**Probable ubiquitin carboxyl-terminal hydrolase 3 (ubp3) in Schizosaccharomyces pombe**

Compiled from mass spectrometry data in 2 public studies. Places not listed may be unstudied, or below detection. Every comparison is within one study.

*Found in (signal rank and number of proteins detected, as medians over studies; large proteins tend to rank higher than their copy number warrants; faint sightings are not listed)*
cultured cells; #2200 of 3600 (1 study)

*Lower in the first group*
Schizosaccharomyces pombe whole-cell lysates | phosphate-free medium for 8 h vs before starvation | 1.8×
Schizosaccharomyces pombe whole-cell lysates | phosphate-free medium for 12 h vs before starvation | 2.3×
Schizosaccharomyces pombe whole-cell lysates | phosphate-free medium for 24 h vs before starvation | 3.2×